**STAU2 Double-stranded RNA-binding protein Staufen homolog 2 in Homo sapiens (entries 1 to 300 of 600)**

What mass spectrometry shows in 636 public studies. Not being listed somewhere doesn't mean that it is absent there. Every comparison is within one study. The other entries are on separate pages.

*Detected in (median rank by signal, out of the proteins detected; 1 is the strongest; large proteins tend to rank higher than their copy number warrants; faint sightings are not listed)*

- D283 Med cells; no. 300 of 9600 (1 study)
- lentoid bodies; no. 450 of 8700 (1 study)
- mammary xenograft tumor (Homo sapiens with Mus musculus); no. 510 of 8100 (1 study)
- JJN-3 cells; no. 790 of 8400 (1 study)
- OCI-Ly1 cells; no. 840 of 7900 (1 study)
- MEL202 R625G-DEG cells; no. 940 of 7900 (1 study)
- ovarian clear cell carcinoma cells; no. 850 of 6100 (1 study)
- iPSC-derived neuronal cells; no. 1000 of 7600 (1 study)
- iPSC-derived neural cells; no. 1100 of 8300 (1 study)
- KBM-7 cells; no. 1100 of 7500 (1 study)
- embryoid bodies; no. 1200 of 7200 (1 study)
- GSC456 glioblastoma stem cells; no. 1200 of 7000 (1 study)
- Flp-In T-REx 293 cells; no. 1400 of 8300 (1 study)
- Hs 578T cells; no. 1200 of 5600 (2 studies, 1000 to 1400)
- brain organoids (Homo sapiens with Oropouche virus); no. 1200 of 5200 (1 study)
- intrahepatic cholangiocarcinoma cell lines; no. 860 of 2700 (1 study)
- LM2 cells; no. 1400 of 7400 (1 study)
- SEM cells; no. 1500 of 8100 (1 study)
- KG-1 cells; no. 1300 of 6000 (1 study)
- NCI-H929 cells; no. 1600 of 8500 (1 study)
- TT cells; no. 1600 of 8100 (1 study)
- MRC-5 cells (Homo sapiens with Simian adenovirus Y25 with Severe acute respiratory syndrome coronavirus 2); no. 1300 of 5900 (1 study)
- iPSC-derived neurons; no. 1400 of 6600 (5 studies, 920 to 2400)
- stem cell-derived cerebral organoids; no. 1300 of 5600 (1 study)
- RC-K8 cells; no. 1600 of 7800 (1 study)
- telencephalic organoids; no. 1400 of 5900 (1 study)
- LS180 cells; no. 1900 of 11000 (1 study)
- umbilical vein endothelial cells; no. 1400 of 5900 (3 studies, 700 to 3900)
- cultured breast cell line; no. 1500 of 6900 (1 study)
- naive pluripotent stem cells; no. 1200 of 4300 (1 study)
- neurons; no. 1500 of 5800 (1 study)
- TEX cells; no. 1600 of 6800 (1 study)
- OPM-2 cells; no. 1800 of 8100 (1 study)
- MCF7 and T47D cells; no. 1800 of 7400 (1 study)
- low-grade serous ovarian carcinoma cell lines; no. 1500 of 5500 (1 study)
- KG-1a cells; no. 1600 of 6000 (1 study)
- glioma stem cells; no. 1700 of 7000 (3 studies, 1500 to 3500)
- HPAC cells; no. 1600 of 6100 (1 study)
- QBI-293 cells; no. 1700 of 7000 (1 study)
- ERα-CALUX cells; no. 1500 of 4700 (1 study)
- Purkinje cells; no. 1200 of 3400 (1 study)
- MDA-MB-468 cells; no. 1800 of 6700 (3 studies, 1700 to 1900)
- OCI cells; no. 1200 of 2900 (1 study)
- double-positive cells; no. 1600 of 5800 (1 study)
- cancer cell lines; no. 1800 of 6900 (2 studies, 1200 to 2500)
- HCCLM3 cells; no. 1700 of 5800 (1 study)
- MOLT-4 cells; no. 1700 of 5600 (2 studies, 1000 to 2300)
- embryonic stem cells; no. 1900 of 7100 (6 studies, 1600 to 2700)
- KMS-34 cells; no. 1500 of 4700 (1 study)
- dermal microvascular endothelial cells; no. 1800 of 6700 (2 studies, 1800 to 1900)
- metastatic pancreatic ductal adenocarcinoma tumor; no. 1900 of 7000 (1 study)
- TIG-3 cells; no. 1900 of 6700 (1 study)
- CCRF-CEM cells; no. 1400 of 3600 (1 study)
- induced neurons; no. 2100 of 7600 (3 studies, 1000 to 2200)
- HSB-2 cells; no. 1400 of 3300 (1 study)
- renal proximal tubular epithelial cells; no. 2100 of 7500 (1 study)
- HLE-B3 cells; no. 1600 of 4600 (1 study)
- Hep3B2.1-7 cells; no. 1900 of 6600 (1 study)
- P12-ICHIKAWA cells; no. 1400 of 3300 (1 study)
- renal proximal tubular epithelial cells (Homo sapiens with BK polyomavirus); no. 2100 of 7500 (1 study)
- U1 cells (Homo sapiens with Human immunodeficiency virus 1); no. 1900 of 6400 (1 study)
- NALM-6 cells; no. 2200 of 8100 (1 study)
- LPS141 cells; no. 2200 of 8200 (1 study)
- RS4;11 cells; no. 1900 of 5800 (1 study)
- LP-1 cells; no. 2200 of 8100 (1 study)
- cortical plate; no. 1300 of 2600 (1 study)
- HEL cells; no. 1800 of 5500 (1 study)
- cancer-associated fibroblasts; no. 2100 of 6700 (2 studies, 2000 to 2100)
- A549-hACE2 cells (Homo sapiens with Severe acute respiratory syndrome coronavirus 2); no. 2100 of 6700 (1 study)
- A549-hACE2 cells; no. 2100 of 6700 (1 study)
- HPB-ALL cells; no. 1500 of 3200 (1 study)
- SKOV3-IP1 cells; no. 2000 of 6300 (1 study)
- LNCaP AI cells; no. 2100 of 6700 (1 study)
- neural progenitor cells; no. 2200 of 7300 (3 studies, 1800 to 2400)
- MOLT-16 cells; no. 1500 of 3400 (1 study)
- diffuse intrinsic pontine glioma cells; no. 1500 of 3300 (1 study)
- kidney tubular epithelial cells; no. 2500 of 9200 (1 study)
- HFFF2 cells (Homo sapiens with Human betaherpesvirus 5); no. 2200 of 6800 (1 study)
- U937 cells; no. 2000 of 5800 (5 studies, 1600 to 2300)
- NCI-H660 cells; no. 2600 of 9500 (1 study)
- Jurkat cells; no. 2100 of 6200 (17 studies, middle half 1900 to 2400)
- U2OS cells; no. 2100 of 6400 (15 studies, middle half 1800 to 2800)
- MRC-5 cells; no. 1800 of 4700 (2 studies, 1400 to 2300)
- Ishikawa cells; no. 2200 of 6800 (1 study)
- H1299 cells; no. 2300 of 7300 (3 studies, 2300 to 2500)
- MOLM-13 cells; no. 2100 of 5800 (3 studies, 1700 to 2900)
- induced pluripotent stem cells; no. 2300 of 7500 (16 studies, middle half 1600 to 3300)
- hTERT RPE-1 cells; no. 2400 of 7800 (2 studies, 2000 to 2700)
- ARPE-19 cells; no. 2200 of 6600 (2 studies, 2000 to 2400)
- KYSE-270 cells; no. 2500 of 8300 (1 study)
- 1321N1 cells; no. 2800 of 11000 (1 study)
- proximal tubular epithelial cells; no. 2200 of 6400 (1 study)
- NCI-H1568 cells; no. 2300 of 7200 (1 study)
- MM.1S cells; no. 2100 of 5900 (7 studies, 1600 to 2900)
- Ewing sarcoma xenograft tumors (Homo sapiens with Mus musculus); no. 2100 of 5600 (1 study)
- BT-474 cells; no. 2100 of 5800 (4 studies, 1000 to 4100)
- LOUCY cells; no. 1700 of 3600 (1 study)
- HL-60 cells; no. 2100 of 5800 (2 studies, 1100 to 3200)
- SK-OV-3 cells; no. 2000 of 4800 (3 studies, 1200 to 2300)
- SNU-423 cells; no. 2300 of 6600 (1 study)
- ME-1 cells; no. 2200 of 5800 (1 study)
- THP-1 cells; no. 2200 of 6000 (11 studies, middle half 1700 to 2500)
- brainstem organoids; no. 1600 of 3000 (1 study)
- HCT-15 cells; no. 2100 of 5400 (1 study)
- AC16 cells; no. 2300 of 6500 (2 studies, 2000 to 2600)
- hippocampal graft (Homo sapiens with Mus musculus); no. 2500 of 7600 (1 study)
- HFFF2 cells; no. 2400 of 6700 (1 study)
- K029A cells; no. 2400 of 6600 (1 study)
- SIG-M5 cells; no. 2200 of 5800 (1 study)
- HFFF-TERT fibroblasts (Homo sapiens with Human betaherpesvirus 5); no. 2500 of 7000 (2 studies, 2000 to 3000)
- SH-SY5Y cells; no. 2500 of 7500 (11 studies, middle half 2200 to 2900)
- EA.hy926 cells; no. 2600 of 7900 (2 studies, 2500 to 2800)
- T-ALL cells; no. 2600 of 7500 (1 study)
- SNU-C5 cells (Homo sapiens with Escherichia coli); no. 2800 of 9100 (1 study)
- HEL92.1.7 cells; no. 2300 of 5800 (1 study)
- SNU-C5 cells; no. 2700 of 8000 (1 study)
- RKO cells; no. 2400 of 6500 (6 studies, 1100 to 3500)
- PL-21 cells; no. 2300 of 5700 (1 study)
- EBC-1 cells; no. 2500 of 7100 (1 study)
- T47D cells; no. 2300 of 5700 (4 studies, 1400 to 2800)
- NCI-H2030 cells; no. 2400 of 6500 (2 studies, 2300 to 2500)
- KCNR cells; no. 2800 of 8700 (1 study)
- heart left ventricle; no. 2500 of 6800 (2 studies, 1700 to 3300)
- A-498 cells; no. 2600 of 7400 (1 study)
- SK-BR-3 cells; no. 2300 of 5700 (2 studies, 1400 to 3100)
- foreskin fibroblasts; no. 2600 of 7200 (1 study)
- MDA-MB-231-LM2 cells; no. 2300 of 5600 (1 study)
- SeAx cells; no. 1800 of 3500 (1 study)
- 1BR3-hTERT cells; no. 2600 of 7400 (1 study)
- giant cell tumor of bone cells; no. 2600 of 7000 (1 study)
- SK-N-BE(2) cells; no. 2500 of 6600 (2 studies, 2400 to 2600)
- H441 cells; no. 2700 of 7700 (2 studies, 2300 to 3100)
- lymphoma cell lines; no. 2900 of 9100 (1 study)
- cortical organoids; no. 2100 of 4900 (4 studies, 2000 to 2600)
- prefrontal cortex; no. 2800 of 8500 (1 study)
- pluripotent stem cell-derived neurons; no. 2000 of 4100 (1 study)
- AGS cells; no. 2200 of 5300 (3 studies, 2200 to 4500)
- H9 embryonic stem cells; no. 2100 of 4600 (1 study)
- OCI-AML2 cells; no. 2400 of 6100 (1 study)
- MAST109 cells; no. 2900 of 8700 (1 study)
- A2780 cells; no. 2400 of 6100 (4 studies, 1500 to 3700)
- ALL-SIL cells; no. 1800 of 3300 (1 study)
- urothelial cells (Homo sapiens with BK polyomavirus); no. 2700 of 7500 (1 study)
- hESC-derived organoids; no. 2700 of 7200 (1 study)
- skeletal muscle; no. 2000 of 4200 (5 studies, 760 to 2800)
- PC-3 cells; no. 2600 of 7000 (6 studies, 2100 to 4300)
- iPSC-derived midbrain progenitor cells; no. 2600 of 6700 (1 study)
- trophectoderm-like cells; no. 2900 of 8600 (1 study)
- urothelial cells; no. 2700 of 7500 (1 study)
- THP-1 cells (Homo sapiens with Semliki Forest virus); no. 2200 of 4900 (1 study)
- iPS cells; no. 2700 of 7100 (2 studies, 2000 to 3300)
- mesangial cells; no. 2600 of 6800 (1 study)
- SET-2 cells; no. 2400 of 5900 (1 study)
- bone marrow mesenchymal stem cells; no. 2700 of 7100 (1 study)
- colorectal cancer organoids; no. 2500 of 6200 (1 study)
- OCI-AML5 cells; no. 2400 of 5900 (1 study)
- fibroblasts (Homo sapiens with Murine respirovirus); no. 2700 of 7300 (1 study)
- MV4-11 cells; no. 2700 of 7000 (4 studies, 2300 to 3100)
- A549 cells (Homo sapiens with Severe acute respiratory syndrome coronavirus 2); no. 2500 of 6000 (2 studies, 2100 to 2800)
- temporal cortex; no. 2300 of 5300 (1 study)
- osteosarcoma cells; no. 2700 of 7100 (1 study)
- midbrain organoids; no. 2100 of 4400 (2 studies, 1400 to 2800)
- BE(2)-C cells; no. 2400 of 5400 (2 studies, 1400 to 3300)
- Huh7 cells; no. 2800 of 7400 (8 studies, middle half 2300 to 3800)
- skin fibroblasts; no. 2600 of 6500 (2 studies, 2600 to 2700)
- iPSC-derived cardioids; no. 2200 of 4600 (1 study)
- tumor; no. 2600 of 6200 (1 study)
- Huh7 cells (Homo sapiens with MERS coronavirus); no. 2700 of 6900 (1 study)
- SKM-1 cells; no. 2500 of 6000 (1 study)
- UMRC-2 cells; no. 1600 of 2400 (1 study)
- H460 cells; no. 2600 of 6500 (1 study)
- PEER cells; no. 1900 of 3400 (1 study)
- A431 cells; no. 2900 of 8000 (2 studies, 2600 to 3200)
- SK-MEL-28 cells; no. 3400 of 11000 (1 study)
- iPSC-derived cardiac cells; no. 2700 of 6800 (1 study)
- neuroepithelial stem cells; no. 1900 of 3200 (1 study)
- U251 cells; no. 2700 of 6600 (2 studies, 2500 to 2900)
- medulloblastoma tumor; no. 3000 of 8300 (1 study)
- K562 cells; no. 2700 of 6500 (20 studies, middle half 2400 to 3300)
- SU.86.86 cells; no. 3000 of 7900 (1 study)
- SW1463 cells; no. 3100 of 8600 (1 study)
- BJ-5ta cells; no. 2700 of 6400 (1 study)
- SW480 cells; no. 3000 of 7900 (5 studies, 1800 to 4000)
- neural stem cells; no. 3100 of 8400 (2 studies, 2300 to 3800)
- glioblastoma cells; no. 3100 of 8700 (2 studies, 1700 to 4600)
- 22Rv1 cells; no. 2400 of 5100 (4 studies, 1800 to 2600)
- OCI-AML3 cells; no. 2400 of 5100 (2 studies, 2000 to 2700)
- OVCAR-8 cells; no. 2700 of 6300 (2 studies, 2000 to 3400)
- BT-549 cells; no. 2800 of 7000 (3 studies, 1400 to 3200)
- cultured cancer cells; no. 3100 of 8300 (1 study)
- esophagus; no. 2000 of 3400 (1 study)
- medulloblastoma; no. 3000 of 7700 (2 studies)
- Ramos cells; no. 2700 of 6600 (3 studies, 2500 to 3400)
- pancreatic stellate cells; no. 2200 of 4200 (1 study)
- HK-2 cells (Homo sapiens with Severe acute respiratory syndrome coronavirus 2); no. 2200 of 4300 (1 study)
- HT-1080 cells; no. 3100 of 8500 (2 studies, 3100 to 3200)
- COR-L24 cells; no. 3100 of 8500 (1 study)
- osteoblasts; no. 2900 of 7100 (1 study)
- UT-7 cells; no. 2600 of 5900 (1 study)
- heart; no. 2200 of 4200 (1 study)
- iPSC-derived dopaminergic neurons; no. 3200 of 8800 (1 study)
- SW620 cells; no. 2900 of 7200 (2 studies, 2800 to 3000)
- NBL-S cells; no. 2100 of 3900 (1 study)
- prostate cancer cells; no. 3400 of 9600 (1 study)
- Mono-Mac-6 cells; no. 2700 of 6000 (1 study)
- Mast97 cells; no. 3200 of 8700 (1 study)
- cerebral organoids; no. 2900 of 6800 (5 studies, 1500 to 2900)
- HaCaT cells (Homo sapiens with Human alphaherpesvirus 1); no. 2600 of 5800 (1 study)
- HEK293 Flp-In cells; no. 3200 of 8400 (1 study)
- KURAMOCHI cells; no. 2500 of 5100 (1 study)
- pluripotent stem cells; no. 2600 of 5600 (1 study)
- luminal progenitor cells; no. 2700 of 5800 (1 study)
- brain endothelial cells; no. 3200 of 8500 (1 study)
- mesenchymal stem cells; no. 2900 of 6900 (2 studies, 2400 to 3400)
- head and neck squamous cell carcinoma tumor; no. 3400 of 9200 (1 study)
- MCF-7 cells; no. 3000 of 7200 (15 studies, middle half 2500 to 3300)
- differentiated neurons; no. 2000 of 3200 (1 study)
- ventricular zone; no. 1800 of 2600 (1 study)
- LS1034 cells; no. 3100 of 7900 (1 study)
- PNT1A cells; no. 2600 of 5300 (1 study)
- HAP1 cells; no. 3000 of 7100 (10 studies, middle half 2300 to 3400)
- prostate cancer organoids; no. 3000 of 7100 (1 study)
- KARPAS-45 cells; no. 2100 of 3400 (1 study)
- SK-N-BE(2) cells (Homo sapiens with Human alphaherpesvirus 3); no. 2700 of 5600 (1 study)
- BLM cells; no. 3100 of 7700 (1 study)
- keratinocytes; no. 2200 of 3800 (1 study)
- MM6 cells; no. 2800 of 5900 (1 study)
- HCT116 cells; no. 2900 of 6700 (13 studies, middle half 2800 to 3100)
- SUM159PT cells; no. 2800 of 6000 (4 studies, 2100 to 3500)
- breast tumor; no. 2500 of 4700 (4 studies, 2300 to 3100)
- A549 cells; no. 3000 of 7100 (20 studies, middle half 2700 to 3400)
- T24 cells; no. 3200 of 7700 (2 studies, 3100 to 3300)
- JHOC-5 cells; no. 3000 of 6900 (2 studies, 2100 to 4000)
- Patu-T cells; no. 1900 of 2800 (1 study)
- Panc-1 cells; no. 3000 of 6600 (5 studies, 2400 to 4100)
- cholangiocytes; no. 3200 of 7500 (1 study)
- NB1 cells; no. 3300 of 8300 (2 studies, 3200 to 3500)
- ES-2 cells; no. 2600 of 4800 (1 study)
- kidney endothelial cells; no. 3400 of 8500 (1 study)
- dentate gyrus; no. 2600 of 4900 (1 study)
- KM12 cells; no. 3000 of 6700 (1 study)
- HT-29 cells; no. 3200 of 7500 (5 studies, 1500 to 4900)
- EOL-1 cells; no. 2800 of 5900 (1 study)
- SK-MEL-147 cells; no. 3300 of 8000 (1 study)
- A549 cells (Homo sapiens with Influenza A virus); no. 3100 of 7100 (4 studies, 2300 to 3900)
- MCF10A cells; no. 3200 of 7200 (5 studies, 2000 to 3800)
- NB4 cells; no. 2900 of 6000 (1 study)
- pancreatic cancer cells; no. 2900 of 6300 (3 studies, 2800 to 3100)
- AC16 cells (Homo sapiens with Severe acute respiratory syndrome coronavirus 2); no. 2500 of 4400 (1 study)
- peripheral blood leukemia cells; no. 2800 of 5700 (2 studies, 1800 to 3800)
- MDA-MB-231 cells; no. 3000 of 6400 (14 studies, middle half 2600 to 3600)
- IMR-32 cells; no. 2100 of 3200 (1 study)
- aortic endothelial cells; no. 3500 of 8600 (1 study)
- iPSC-derived macrophages; no. 3600 of 9100 (1 study)
- DLD-1 cells; no. 3000 of 6600 (5 studies, 1800 to 4500)
- lung endothelial cells; no. 3500 of 8500 (1 study)
- CD8+ CAR-T cells; no. 3000 of 6400 (1 study)
- Flp-In 293 cells; no. 3300 of 7700 (1 study)
- T cells; no. 2700 of 5300 (2 studies, 2300 to 3100)
- SD-1 cells; no. 2900 of 5700 (1 study)
- ML-2 cells; no. 2900 of 5800 (1 study)
- fibroblasts (Homo sapiens with human cytomegalovirus); no. 3100 of 6600 (1 study)
- iPSC-derived cortical neurons; no. 2800 of 5500 (2 studies, 2600 to 3000)
- lung; no. 3600 of 8800 (3 studies, 2800 to 5700)
- A549 cells (Homo sapiens with Simian adenovirus Y25 with Severe acute respiratory syndrome coronavirus 2); no. 3100 of 6400 (1 study)
- CD4+ T cells; no. 3400 of 7700 (2 studies, 3000 to 3700)
- RPE1 cells; no. 2500 of 4200 (2 studies, 1700 to 3300)
- BeWo b30 cells; no. 2200 of 3300 (1 study)
- iPSC-derived cardiomyocytes; no. 3100 of 6500 (3 studies, 2100 to 3700)
- bronchial epithelial cells (Homo sapiens with Severe acute respiratory syndrome coronavirus 2); no. 2800 of 5400 (1 study)
- IGROV1 cells; no. 2800 of 5200 (1 study)
- Huh7 cells (Homo sapiens with SARS coronavirus); no. 3100 of 6500 (1 study)
- WM239A cells; no. 3300 of 7200 (1 study)
- right atrium; no. 2800 of 5200 (2 studies, 2200 to 3400)
- Ewing sarcoma cells; no. 3300 of 7300 (1 study)
- Panc 10.05 cells; no. 2900 of 5500 (1 study)
- HFFF-TERT fibroblasts; no. 3300 of 6900 (2 studies, 3100 to 3400)
- peripheral blood leukocytes; no. 2500 of 4100 (1 study)
- iPSC-derived cardiomyocyte differentiation culture; no. 2600 of 4400 (1 study)
- Caki-1 cells; no. 2300 of 3400 (1 study)
- HEK293T cells; no. 3200 of 6400 (26 studies, middle half 2600 to 3400)
- lung microvascular endothelial cells; no. 2700 of 4600 (1 study)
- granulosa cells; no. 3000 of 5700 (1 study)
- RCC4 cells; no. 3200 of 6300 (1 study)
- LS174T cells; no. 3100 of 6000 (1 study)
- brain microvascular endothelial cells; no. 2900 of 5300 (3 studies, 2500 to 3300)
- HFFF-TERT fibroblasts (Homo sapiens with Vaccinia virus); no. 3300 of 6900 (2 studies, 3100 to 3600)
- HaCaT cells; no. 3700 of 8400 (3 studies, 2500 to 4200)
- ABC-1 cells; no. 2300 of 3300 (1 study)
- AML cells; no. 3000 of 5700 (3 studies, 1100 to 4100)
- HMC3 cells; no. 3600 of 8100 (2 studies, 3300 to 3900)
- NIH:OVCAR-3 cells; no. 2800 of 4900 (1 study)
- MIA PaCa-2 cells; no. 3100 of 6100 (6 studies, 2600 to 4800)
- VCaP cells; no. 3200 of 6300 (2 studies, 2800 to 3600)
- liver endothelial cells; no. 3700 of 8400 (1 study)
- blood outgrowth endothelial cells; no. 3700 of 8300 (1 study)
- HepG2 cells; no. 3600 of 7800 (12 studies, middle half 2100 to 4000)
- Kasumi-1 cells; no. 3200 of 5900 (1 study)
- astrocytes; no. 3100 of 5600 (1 study)
- pancreas; no. 3000 of 5500 (2 studies, 3000 to 3100)